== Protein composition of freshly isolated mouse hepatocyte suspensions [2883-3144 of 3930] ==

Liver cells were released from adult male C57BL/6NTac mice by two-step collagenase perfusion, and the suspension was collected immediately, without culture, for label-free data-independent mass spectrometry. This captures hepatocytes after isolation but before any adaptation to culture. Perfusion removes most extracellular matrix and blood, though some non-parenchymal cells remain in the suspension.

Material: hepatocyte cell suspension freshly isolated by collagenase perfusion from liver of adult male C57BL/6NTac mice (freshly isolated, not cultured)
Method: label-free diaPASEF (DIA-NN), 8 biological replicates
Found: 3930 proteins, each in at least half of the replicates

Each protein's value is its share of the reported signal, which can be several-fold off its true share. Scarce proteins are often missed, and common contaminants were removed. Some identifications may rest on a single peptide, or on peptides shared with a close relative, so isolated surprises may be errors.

Mrps27 [18 ppm]
Cinp [18 ppm, seen in 7 of 8]
Mea1 [18 ppm]
Itga3 [18 ppm]
Mepce [18 ppm, seen in 7 of 8]
Eif1ad [18 ppm]
Pip4p1 [18 ppm]
Kiaa1671 [18 ppm]
Gcn1 [18 ppm]
Dnlz [18 ppm, seen in 5 of 8]
Gnas [18 ppm]
Dcaf11 [18 ppm]
Rpain [18 ppm]
Gnb2 [18 ppm]
Wars1 [18 ppm]
Otud5 [17 ppm]
Saysd1 [17 ppm]
Vars1 [17 ppm]
Bin2/Bin1 [17 ppm]
Ntmt1 [17 ppm, seen in 7 of 8]
Col6a2 [17 ppm, seen in 7 of 8]
Timm23 [17 ppm]
Plg [17 ppm]
Zfpl1 [17 ppm]
Skt [17 ppm]
Nup93 [17 ppm]
Sirt5 [17 ppm]
Abcc6 [17 ppm]
Cox20 [17 ppm]
Brd7 [17 ppm]
Cbr4 [17 ppm]
Rpl35a [17 ppm, seen in 7 of 8]
Cd300lg [17 ppm, seen in 7 of 8]
Inhca [17 ppm]
Emc4 [17 ppm, seen in 6 of 8]
Rpusd3 [17 ppm, seen in 7 of 8]
Ngly1 [17 ppm]
Myo6 [17 ppm]
Itprid2 [17 ppm]
Dync1li2 [17 ppm]
Gas2 [17 ppm]
Med4 [17 ppm]
Ablim1 [17 ppm]
Il16 [17 ppm]
Mff [17 ppm]
Cav2 [17 ppm]
Arhgap17 [17 ppm]
Wiz [17 ppm]
Rap1gds1 [17 ppm, seen in 7 of 8]
Sec23ip [17 ppm]
Gart [17 ppm, seen in 7 of 8]
Taf8 [17 ppm]
Svip [17 ppm]
Slc6a13 [17 ppm]
Itih4 [17 ppm, seen in 7 of 8]
Cd48 [17 ppm, seen in 7 of 8]
Ube2d3/Ube2d1/Ube2d2 [17 ppm]
Eif4enif1 [17 ppm]
Ctnnb1/Jup [17 ppm]
Tpmt [17 ppm]
Eaf1 [17 ppm]
Crem [17 ppm, seen in 7 of 8]
Supv3l1 [17 ppm]
Ints12 [17 ppm]
Copz1 [17 ppm]
Ccdc22 [17 ppm]
Cops2 [16 ppm, seen in 6 of 8]
Uaca [16 ppm]
Echdc3 [16 ppm]
Eml4 [16 ppm]
Elavl1 [16 ppm]
Lamb2 [16 ppm]
Arhgef5 [16 ppm]
Ptgfrn [16 ppm]
Rufy3 [16 ppm, seen in 7 of 8]
Aplf [16 ppm]
Rps6kb1 [16 ppm, seen in 5 of 8]
Zfand5 [16 ppm]
Ppp1cc [16 ppm, seen in 7 of 8]
Slc25a11 [16 ppm]
Irf2bpl [16 ppm]
Zkscan3 [16 ppm]
Gpx4 [16 ppm]
Rbm47 [16 ppm]
Ifnar2 [16 ppm, seen in 6 of 8]
Nup54 [16 ppm, seen in 7 of 8]
Bcas3 [16 ppm]
Krt19 [16 ppm, seen in 6 of 8]
Fads2 [16 ppm]
Acy3 [16 ppm]
Tmem30b [16 ppm]
Dnajb14 [16 ppm]
Ptcd3 [16 ppm]
Ada [16 ppm]
Map2k4 [16 ppm, seen in 6 of 8]
Pphln1 [16 ppm]
Slc67a1 [16 ppm]
Sox5 [16 ppm]
Srgap2 [16 ppm]
Ugt3a1 [16 ppm]
Nsd3 [16 ppm]
Cstf2t [16 ppm]
Cyp4f14 [16 ppm, seen in 7 of 8]
Cyrib [16 ppm, seen in 7 of 8]
Polr1h [16 ppm]
Pptc7 [16 ppm]
Arhgap21 [16 ppm, seen in 7 of 8]
Atn1 [16 ppm]
Tp53bp2 [16 ppm]
Klf12 [16 ppm]
Ap2b1 [16 ppm, seen in 7 of 8]
Klf3 [16 ppm]
Ndufa3 [16 ppm, seen in 7 of 8]
Rchy1 [16 ppm]
Zfand1 [16 ppm]
Tmem106b [16 ppm]
Wdr91 [16 ppm]
Tarbp2 [16 ppm]
Manbal [16 ppm]
Gstm4 [16 ppm, seen in 7 of 8]
Rgs10 [16 ppm]
Nes [16 ppm]
Prep [16 ppm]
Yif1a [16 ppm]
Phldb2 [16 ppm]
Dpf3 [16 ppm]
Vps28 [15 ppm]
Dhcr24 [15 ppm]
Neu1 [15 ppm, seen in 6 of 8]
Sh3kbp1 [15 ppm]
Ncoa2 [15 ppm, seen in 7 of 8]
Ermp1 [15 ppm, seen in 7 of 8]
Map2k1/Map2k2 [15 ppm, seen in 6 of 8]
Eapp [15 ppm]
Ap2m1 [15 ppm, seen in 7 of 8]
Dhrs7 [15 ppm, seen in 5 of 8]
Cdkn2aipnl [15 ppm]
Trmt5 [15 ppm, seen in 7 of 8]
Tmem256 [15 ppm]
Eef1akmt1 [15 ppm]
Zc3h8 [15 ppm]
Kri1 [15 ppm]
Sort1 [15 ppm]
Cep68 [15 ppm]
Mrps35 [15 ppm]
Nsdhl [15 ppm]
Strn4 [15 ppm]
Dhcr7 [15 ppm]
Coq5 [15 ppm]
Hhex [15 ppm]
Gnb1 [15 ppm, seen in 7 of 8]
Fgd6 [15 ppm]
Stt3b [15 ppm, seen in 7 of 8]
Gmppb [15 ppm, seen in 6 of 8]
Iftap [15 ppm]
Pdzd8 [15 ppm, seen in 7 of 8]
Cep170 [15 ppm]
Vcam1 [15 ppm, seen in 7 of 8]
Mrpl39 [15 ppm]
Higd1a [15 ppm]
Epn2 [15 ppm, seen in 7 of 8]
Efnb1 [15 ppm]
F5 [15 ppm]
Pitpnb [15 ppm, seen in 7 of 8]
Tmem131 [15 ppm]
Naf1 [15 ppm, seen in 6 of 8]
Triobp [15 ppm]
Pih1d1 [15 ppm]
Phf5a [15 ppm]
Ccpg1 [15 ppm, seen in 6 of 8]
Rfc4 [15 ppm, seen in 6 of 8]
Gca [15 ppm, seen in 7 of 8]
Grwd1 [15 ppm]
Eif1a/Eif1ax [15 ppm]
Slc2a9 [15 ppm]
Diaph1 [15 ppm]
Mmgt1 [15 ppm]
Nop2 [15 ppm]
Ilk [15 ppm]
Pnkp [15 ppm, seen in 7 of 8]
Cib1 [15 ppm]
Znf143 [15 ppm]
Crtc3 [15 ppm]
Txndc9 [15 ppm]
C8a [15 ppm]
Nono [15 ppm, seen in 6 of 8]
Naa30 [15 ppm, seen in 7 of 8]
Tnfrsf1a [15 ppm]
Rsrc2 [15 ppm]
Igf1 [15 ppm, seen in 7 of 8]
Steap3 [15 ppm, seen in 7 of 8]
Surf1 [15 ppm, seen in 7 of 8]
Spint2 [15 ppm]
Slc39a4 [15 ppm]
Rnf214 [15 ppm]
Mtif3 [14 ppm, seen in 6 of 8]
Tmub1 [14 ppm, seen in 7 of 8]
Acbd3 [14 ppm]
Maip1 [14 ppm, seen in 7 of 8]
Mvk [14 ppm, seen in 7 of 8]
Acot8 [14 ppm]
Aqp9 [14 ppm]
Cebpzos [14 ppm]
Scaf1 [14 ppm]
Lyrm9 [14 ppm]
Wdr1 [14 ppm, seen in 6 of 8]
Cdh13 [14 ppm]
Prkrip1 [14 ppm]
Polr2f [14 ppm]
Q9CX25 (Uncharacterized protein C10orf143 homolog) [14 ppm, seen in 6 of 8]
Ncln [14 ppm]
Hsd17b11 [14 ppm]
Coq6 [14 ppm]
Pinx1 [14 ppm]
Csrp1 [14 ppm]
Slc39a11 [14 ppm, seen in 6 of 8]
Pafah2 [14 ppm, seen in 7 of 8]
Txnrd2 [14 ppm, seen in 5 of 8]
Ero1b [14 ppm]
Q8BGK9 (Uncharacterized protein C3orf18 homolog) [14 ppm, seen in 7 of 8]
Nop53 [14 ppm]
Strap [14 ppm]
Slc7a2 [14 ppm, seen in 7 of 8]
Lss [14 ppm, seen in 7 of 8]
Lsm1 [14 ppm, seen in 6 of 8]
Rab11fip3 [14 ppm]
Nudt16 [14 ppm, seen in 7 of 8]
Cc2d1b [14 ppm]
Leng1 [14 ppm]
Srxn1 [14 ppm]
Snx7 [14 ppm]
Ppp2r5a [14 ppm, seen in 7 of 8]
Epb41l5 [14 ppm, seen in 5 of 8]
Mrps10 [14 ppm]
Foxj3 [14 ppm]
Eif3e [14 ppm, seen in 7 of 8]
Alkbh3 [14 ppm]
Eif3h [14 ppm]
Smoc1 [14 ppm]
Dnm2 [14 ppm, seen in 7 of 8]
Pex1 [14 ppm]
Elp5 [14 ppm, seen in 7 of 8]
Slc25a10 [14 ppm, seen in 7 of 8]
Etnppl [14 ppm]
Eif3m [14 ppm]
Snap47 [14 ppm]
Apmap [14 ppm, seen in 7 of 8]
Tns3 [14 ppm]
Ap3d1 [14 ppm]
Atrn [14 ppm]
Ahcyl2 [14 ppm, seen in 7 of 8]
Sgpl1 [14 ppm]
Tmem126a [14 ppm, seen in 7 of 8]
Mat2a/Mat1a [14 ppm, seen in 6 of 8]
Cab39 [14 ppm]
Spred1 [14 ppm, seen in 7 of 8]
Acot12 [14 ppm, seen in 7 of 8]
Entpd5 [14 ppm]
Rdh16 [14 ppm, seen in 6 of 8]
C1s1 [13 ppm]
Znf592 [13 ppm]
Lysmd3 [13 ppm]